## Gut-microbe-related and tryptophan-derived metabolites in urine of healthy adults

Urine was collected once from healthy adults recruited as controls for a study of gallstone disease (cholelithiasis). A targeted panel measured metabolites that gut bacteria produce or strongly influence: indoles, tryptophan–kynurenine pathway products, polyamines, phenolic conjugates and a few others. Each compound was quantified against calibration standards.

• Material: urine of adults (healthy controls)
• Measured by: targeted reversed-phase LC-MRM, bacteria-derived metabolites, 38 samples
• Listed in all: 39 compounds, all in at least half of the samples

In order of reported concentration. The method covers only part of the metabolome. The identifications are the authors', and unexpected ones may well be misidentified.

Phenylacetylglutamine; Indoxyl sulfate; Ascorbic acid; Putrescine; p-Cresol sulfate; Tryptophan; Glutaric acid; Dopamine; 3-Hydroxypropionic acid; Succinic acid; Urocanic acid; Homovanillic acid sulfate; 3-Hydroxyanthranilic acid; 3-Hydroxykynurenine; Indole-3-acetic acid; Kynurenic acid; Kynurenine; Pantothenol; Acetylglycine; N8-Acetylspermidine; Xanthurenic acid; Histamine; N-Acetylcadaverine; Tyramine; N-Formylkynurenine; 5-Methoxyindoleacetic acid.
Hydroxytryptophan; Spermidine; Serotonin; Iodide; Imidazolepropionic acid; Tryptamine; Biotin; Biliverdin; Phenylethylamine; Indole-3-carboxaldehyde; Indole-3-butyric acid; Sphinganine; Enterodiol.

Phenylacetylglutamine, indoxyl sulfate and p-cresol sulfate rank near the top. All three are made by the liver or kidney conjugating products of bacterial amino-acid breakdown in the gut. These are spot-urine concentrations, so they also reflect how dilute each person's urine was. The 38 samples come from 33 recruited controls, so some are repeats from the same people.